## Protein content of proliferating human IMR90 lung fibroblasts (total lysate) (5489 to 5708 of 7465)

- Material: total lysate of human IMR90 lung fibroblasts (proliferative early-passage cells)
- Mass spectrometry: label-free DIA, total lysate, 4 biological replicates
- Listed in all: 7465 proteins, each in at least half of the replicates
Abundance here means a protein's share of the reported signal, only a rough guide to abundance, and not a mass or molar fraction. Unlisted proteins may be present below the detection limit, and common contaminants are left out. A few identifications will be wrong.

Serine/threonine-protein phosphatase 2A 55 kDa regulatory subunit B delta isoform (PPP2R2D): 25 ppm; Lysosomal thioesterase PPT2 (PPT2): 25 ppm; Alpha-ketoglutarate-dependent dioxygenase alkB homolog 7, mitochondrial (ALKBH7): 25 ppm; Mapk-regulated corepressor-interacting protein 1 (MCRIP1): 25 ppm; Segment polarity protein dishevelled homolog DVL-3 (DVL3): 25 ppm; Phosphatidylinositol 5-phosphate 4-kinase type-2 beta (PIP4K2B): 25 ppm; Cysteine protease ATG4B (ATG4B): 25 ppm; Trafficking protein particle complex subunit 10 (TRAPPC10): 25 ppm; Tubulin gamma chain (TUBG1): 25 ppm; Taurine up-regulated 1 protein (TUG1): 25 ppm; Retrotransposon-derived protein PEG10 (PEG10): 25 ppm; non-specific serine/threonine protein kinase (MAP4K4): 25 ppm; Nuclear factor interleukin-3-regulated protein (NFIL3): 25 ppm; Ubiquitin carboxyl-terminal hydrolase CYLD (CYLD): 25 ppm; SURP and G-patch domain-containing protein 1 (SUGP1): 25 ppm; E3 ubiquitin-protein ligase TRIM47 (TRIM47): 25 ppm; Constitutive coactivator of peroxisome proliferator-activated receptor gamma (FAM120B): 25 ppm; Deubiquitinating protein VCPIP1 (VCPIP1): 25 ppm.
GTP-binding protein 10 (GTPBP10): 25 ppm; Conserved oligomeric Golgi complex subunit 3 (COG3): 25 ppm; Partitioning defective 3 homolog (PARD3): 25 ppm; Equilibrative nucleoside transporter 1 (SLC29A1): 25 ppm; Xanthine dehydrogenase/oxidase (XDH): 25 ppm; 1-phosphatidylinositol 4,5-bisphosphate phosphodiesterase beta-4 (PLCB4): 25 ppm; Proton-activated chloride channel (PACC1): 25 ppm; SWI/SNF-related matrix-associated actin-dependent regulator of chromatin subfamily A member 2 (SMARCA2): 25 ppm; Mitogen-activated protein kinase 7 (MAPK7): 25 ppm; Calsyntenin-1 (CLSTN1): 25 ppm; Sodium channel protein type 9 subunit alpha (SCN9A): 24 ppm; UBAP1-MVB12-associated (UMA)-domain containing protein 1 (UMAD1): 24 ppm; Roundabout homolog 1 (ROBO1): 24 ppm; Tyrosine-protein phosphatase non-receptor type 12 (PTPN12): 24 ppm; Type 2 phosphatidylinositol 4,5-bisphosphate 4-phosphatase (PIP4P2): 24 ppm; NLR family member X1 (NLRX1): 24 ppm; Receptor expression-enhancing protein 6 (REEP6): 24 ppm; RNA-binding motif protein, X-linked 2 (RBMX2): 24 ppm.
Spermatogenesis-associated protein 20 (SPATA20): 24 ppm; Signal peptidase complex catalytic subunit SEC11C (SEC11C): 24 ppm; Lysine-specific demethylase 6A (KDM6A): 24 ppm; F-box/LRR-repeat protein 8 (FBXL8): 24 ppm; GTP-binding protein 8 (GTPBP8): 24 ppm; NAD-dependent protein deacetylase sirtuin-3, mitochondrial (SIRT3): 24 ppm; Receptor expression-enhancing protein 4 (REEP4): 24 ppm; Tuftelin-interacting protein 11 (TFIP11): 24 ppm; F-box only protein 38 (FBXO38): 24 ppm; Mediator of RNA polymerase II transcription subunit 24 (MED24): 24 ppm; Membrane progestin receptor alpha (PAQR7): 24 ppm, detected in 2 of 4; Pseudouridylate synthase RPUSD2 (RPUSD2): 24 ppm; Mediator of RNA polymerase II transcription subunit 13-like (MED13L): 24 ppm; Glutamine--fructose-6-phosphate aminotransferase [isomerizing] 2 (GFPT2): 24 ppm; Calmodulin-regulated spectrin-associated protein 2 (CAMSAP2): 24 ppm; Polypyrimidine tract-binding protein 2 (PTBP2): 24 ppm; Cytoskeleton-associated protein 2 (CKAP2): 24 ppm; ATP-dependent DNA helicase DDX31 (DDX31): 24 ppm.
F-box only protein 28 (FBXO28): 24 ppm; Actin-binding protein WASF1 (WASF1): 24 ppm; Nucleolus and neural progenitor protein (NEPRO): 24 ppm; Short-chain specific acyl-CoA dehydrogenase, mitochondrial (ACADS): 24 ppm; Phosphatidate cytidylyltransferase, mitochondrial (TAMM41): 24 ppm; Pyridine nucleotide-disulfide oxidoreductase domain-containing protein 2 (PYROXD2): 24 ppm; Glycerol-3-phosphate acyltransferase 1, mitochondrial (GPAM): 24 ppm; Dystrophia myotonica WD repeat-containing protein (DMWD): 24 ppm; TBC1 domain family member 2B (TBC1D2B): 24 ppm; Bromodomain adjacent to zinc finger domain protein 1A (BAZ1A): 24 ppm; Casein kinase I isoform gamma-1 (CSNK1G1): 24 ppm; Transcription factor ETV6 (ETV6): 24 ppm; REST corepressor 3 (RCOR3): 24 ppm; Target of rapamycin complex subunit LST8 (MLST8): 24 ppm; Mediator of RNA polymerase II transcription subunit 22 (MED22): 24 ppm; Rho guanine nucleotide exchange factor 28 (ARHGEF28): 24 ppm; 6-pyruvoyl tetrahydrobiopterin synthase (PTS): 24 ppm; Proline/serine-rich coiled-coil protein 1 (PSRC1): 24 ppm.
Fanconi anemia group D2 protein (FANCD2): 24 ppm; Evolutionarily conserved signaling intermediate in Toll pathway, mitochondrial (ECSIT): 24 ppm; Helicase-like transcription factor (HLTF): 24 ppm; Cyclic AMP-responsive element-binding protein 1 (CREB1): 24 ppm; Kinesin-like protein KIF14 (KIF14): 24 ppm; Alpha-ketoglutarate-dependent dioxygenase alkB homolog 4 (ALKBH4): 24 ppm; Protein spinster homolog 1 (SPNS1): 24 ppm; E3 ubiquitin-protein ligase MGRN1 (MGRN1): 24 ppm; Carbamoyl-phosphate synthase [ammonia], mitochondrial (CPS1): 24 ppm; Eukaryotic peptide chain release factor GTP-binding subunit ERF3B (GSPT2): 24 ppm; Protein sprouty homolog 2 (SPRY2): 24 ppm; Beta-1-syntrophin (SNTB1): 24 ppm; Mitochondrial tRNA methylthiotransferase CDK5RAP1 (CDK5RAP1): 24 ppm; General transcription factor IIH subunit 3 (GTF2H3): 24 ppm; Protein TASOR (TASOR): 24 ppm; Integral membrane protein GPR180 (GPR180): 24 ppm; Transmembrane protein 98 (TMEM98): 24 ppm; Ceramide transfer protein (CERT1): 24 ppm.
Interferon induced transmembrane protein 3 (IFITM3): 24 ppm; Glycoprotein-N-acetylgalactosamine 3-beta-galactosyltransferase 1 (C1GALT1): 24 ppm; FHF complex subunit HOOK-interacting protein 2B (FHIP2B): 24 ppm; Midasin (MDN1): 24 ppm; Complex I assembly factor TIMMDC1, mitochondrial (TIMMDC1): 24 ppm; Testis-specific Y-encoded-like protein 5 (TSPYL5): 24 ppm; TP53-binding protein 1 (TP53BP1): 24 ppm; FHF complex subunit HOOK-interacting protein 1B (FHIP1B): 24 ppm; E3 ubiquitin-protein ligase MIB1 (MIB1): 24 ppm; Plastin-1 (PLS1): 24 ppm; Coiled-coil domain-containing protein 85B (CCDC85B): 24 ppm, detected in 3 of 4; NADH-cytochrome b5 reductase 2 (CYB5R2): 24 ppm; STING ER exit protein (STEEP1): 24 ppm; Coiled-coil domain-containing protein 9 (CCDC9): 24 ppm; Syntaxin-binding protein 5 (STXBP5): 24 ppm; Rab11 family-interacting protein 5 (RAB11FIP5): 24 ppm; Junctional cadherin 5-associated protein (JCAD): 24 ppm; 18S rRNA aminocarboxypropyltransferase (TSR3): 23 ppm.
HLA class I histocompatibility antigen, alpha chain E (HLA-E): 23 ppm; Tetratricopeptide repeat protein 5 (TTC5): 23 ppm; Zinc finger protein 503 (ZNF503): 23 ppm; Enhancer of polycomb homolog 2 (EPC2): 23 ppm, detected in 3 of 4; WD repeat-containing protein 47 (WDR47): 23 ppm; tRNA 2'-phosphotransferase 1 (TRPT1): 23 ppm; Syndecan-1 (SDC1): 23 ppm; Tetratricopeptide repeat protein 7B (TTC7B): 23 ppm; DNA mismatch repair protein Mlh1 (MLH1): 23 ppm; Lethal(3)malignant brain tumor-like protein 2 (L3MBTL2): 23 ppm; Replication factor C subunit 1 (RFC1): 23 ppm; Vang-like protein 2 (VANGL2): 23 ppm, detected in 3 of 4; Glutamyl-tRNA(Gln) amidotransferase subunit C, mitochondrial (H0YIV9): 23 ppm; H(+)/Cl(-) exchange transporter 6 (CLCN6): 23 ppm; von Hippel-Lindau disease tumor suppressor (VHL): 23 ppm; Transcription initiation factor TFIID subunit 6 (TAF6): 23 ppm; Patatin-like phospholipase domain-containing protein 2 (PNPLA2): 23 ppm; Hereditary hemochromatosis protein (HFE): 23 ppm.
Stomatin-like protein 1 (STOML1): 23 ppm; General transcription factor IIH subunit 4 (GTF2H4): 23 ppm; Intersectin-1 (ITSN1): 23 ppm; ATP-dependent RNA helicase DHX8 (DHX8): 23 ppm; Protein AHNAK2 (AHNAK2): 23 ppm; 3'-5' exoribonuclease HELZ2 (HELZ2): 23 ppm; Tetratricopeptide repeat protein 17 (TTC17): 23 ppm; Amphiphysin (AMPH): 23 ppm; SAP30-binding protein (SAP30BP): 23 ppm; General transcription factor 3C polypeptide 3 (GTF3C3): 23 ppm; AT-rich interactive domain-containing protein 1A (ARID1A): 23 ppm; DNA excision repair protein ERCC-6-like (ERCC6L): 23 ppm; Zinc finger FYVE domain-containing protein 26 (ZFYVE26): 23 ppm; Collagen alpha-1(XV) chain (COL15A1): 23 ppm, detected in 3 of 4; Methyl-CpG-binding protein 2 (MECP2): 23 ppm; G protein-coupled receptor kinase 5 (GRK5): 23 ppm, detected in 3 of 4; Sulfite oxidase, mitochondrial (SUOX): 23 ppm; FAD-dependent oxidoreductase domain-containing protein 1 (FOXRED1): 23 ppm.
Microtubule cross-linking factor 1 (MTCL1): 23 ppm; Junction-mediating and -regulatory protein (JMY): 23 ppm; Magnesium transporter NIPA1 (NIPA1): 23 ppm; Protein mono-ADP-ribosyltransferase PARP14 (PARP14): 23 ppm; PR domain zinc finger protein 10 (PRDM10): 23 ppm; Zinc finger CCCH domain-containing protein 7A (ZC3H7A): 23 ppm; DnaJ homolog subfamily C member 17 (DNAJC17): 23 ppm; Biotin--protein ligase (HLCS): 23 ppm; Zinc finger protein 654 (ZNF654): 23 ppm; CMP-N-acetylneuraminate-beta-galactosamide-alpha-2,3-sialyltransferase 2 (ST3GAL2): 23 ppm; E3 ubiquitin-protein ligase RNF167 (RNF167): 23 ppm; Histone deacetylase 4 (HDAC4): 23 ppm; Tetratricopeptide repeat, ankyrin repeat and coiled-coil containing 2 (TANC2): 23 ppm; E3 ubiquitin-protein ligase HACE1 (HACE1): 23 ppm; Guanine nucleotide-binding protein subunit beta-like protein 1 (GNB1L): 23 ppm; Macoilin (MACO1): 23 ppm; Ran-binding protein 10 (RANBP10): 23 ppm; Phosphatidylinositol 3,4,5-trisphosphate-dependent Rac exchanger 1 protein (PREX1): 23 ppm, detected in 2 of 4.
Solute carrier family 41 member 3 (SLC41A3): 23 ppm; Metaxin-3 (MTX3): 23 ppm; E3 ubiquitin-protein ligase RNF123 (RNF123): 23 ppm; Androgen-induced gene 1 protein (AIG1): 23 ppm; Transcription initiation factor TFIID subunit 5 (TAF5): 23 ppm; Rho GTPase-activating protein 12 (ARHGAP12): 23 ppm; Proline-rich protein PRCC (PRCC): 23 ppm; Fucose-1-phosphate guanylyltransferase (FPGT): 23 ppm; ATPase family gene 2 protein homolog B (AFG2B): 23 ppm; Probable ATP-dependent RNA helicase DHX34 (DHX34): 23 ppm; Corrinoid adenosyltransferase MMAB (MMAB): 23 ppm; 5-azacytidine-induced protein 2 (AZI2): 23 ppm; DDB1- and CUL4-associated factor 5 (DCAF5): 23 ppm; 1-acylglycerol-3-phosphate O-acyltransferase ABHD5 (ABHD5): 23 ppm; Solute carrier family 23 member 2 (SLC23A2): 23 ppm; Sesquipedalian-2 (PHETA2): 23 ppm; Sarcosine dehydrogenase, mitochondrial (SARDH): 22 ppm; Serine/threonine-protein kinase 38 (STK38): 22 ppm.
HEAT repeat-containing protein 5A (HEATR5A): 22 ppm; Protein IMPACT (IMPACT): 22 ppm; Claudin-1 (CLDN1): 22 ppm; Programmed cell death protein 2 (PDCD2): 22 ppm; Serine/threonine-protein kinase RIO1 (RIOK1): 22 ppm; Protein LSM14 homolog A (LSM14A): 22 ppm; NAC-alpha domain-containing protein 1 (NACAD): 22 ppm; Centrosomal protein 43 (CEP43): 22 ppm; Dedicator of cytokinesis protein 6 (DOCK6): 22 ppm; Origin recognition complex subunit 3 (ORC3): 22 ppm; Solute carrier family 35 member F5 (SLC35F5): 22 ppm; MICAL-like protein 2 (MICALL2): 22 ppm; Regulator of MON1-CCZ1 complex (RMC1): 22 ppm; Golgin subfamily A member 1 (GOLGA1): 22 ppm; RNA polymerase II-associated protein 1 (RPAP1): 22 ppm; (Lyso)-N-acylphosphatidylethanolamine lipase (ABHD4): 22 ppm; Selenoprotein N (SELENON): 22 ppm; Ectonucleoside triphosphate diphosphohydrolase 4 (ENTPD4): 22 ppm.
Ras-related protein Rab-7L1 (RAB29): 22 ppm; Telomerase-binding protein EST1A (SMG6): 22 ppm; Torsin-1A-interacting protein 2 (TOR1AIP2): 22 ppm; Acyl-coenzyme A diphosphatase FITM2 (FITM2): 22 ppm; tRNA N(3)-cytidine methyltransferase (METTL8): 22 ppm; Denticleless protein homolog (DTL): 22 ppm; Carboxypeptidase Q (CPQ): 22 ppm; Vacuole membrane protein 1 (VMP1): 22 ppm; Platelet endothelial aggregation receptor 1 (PEAR1): 22 ppm; Signal-induced proliferation-associated 1-like protein 1 (SIPA1L1): 22 ppm; Claudin domain-containing protein 1 (CLDND1): 22 ppm; All trans-polyprenyl-diphosphate synthase PDSS2 (PDSS2): 22 ppm; Transmembrane protein 41A (TMEM41A): 22 ppm; tRNA:m(4)X modification enzyme TRM13 homolog (TRMT13): 22 ppm; Lipase maturation factor 1 (LMF1): 22 ppm; Tectonic-3 (TCTN3): 22 ppm; Ankyrin repeat and IBR domain-containing protein 1 (ANKIB1): 22 ppm; PR domain zinc finger protein 8 (PRDM8): 22 ppm.
Transmembrane protein 263 (TMEM263): 22 ppm, detected in 3 of 4; Tetratricopeptide repeat protein 12 (TTC12): 22 ppm; PAX-interacting protein 1 (PAXIP1): 22 ppm; 7SK snRNA methylphosphate capping enzyme (MEPCE): 22 ppm.